# Pseudomonas putida PP_5516 – Uncharacterized protein

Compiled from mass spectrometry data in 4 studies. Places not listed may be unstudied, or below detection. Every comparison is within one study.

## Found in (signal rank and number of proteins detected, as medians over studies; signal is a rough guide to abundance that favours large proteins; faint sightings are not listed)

• cultured cells; #1400 of 2600 (3 studies, 760 to 1700)

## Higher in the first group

• Pseudomonas putida KT2440 cells in early exponential growth | 0.2 mM NaF vs no NaF in crcB deletion | 2.1-fold (n=3)
• Pseudomonas putida KT2440 cells | 0.5 uM PQQ vs DMSO, start-phase culture | 1.8-fold (n=4)
• Pseudomonas putida KT2440 cells | 50 uM PQQ vs DMSO, start-phase culture | 2.5-fold (n=4)

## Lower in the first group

• rhamnolipid-producing Pseudomonas putida JAG1 (KT2440 derivative) cells grown in M9 mineral medium | acetate vs glucose as sole carbon source | 1.5-fold (n=5)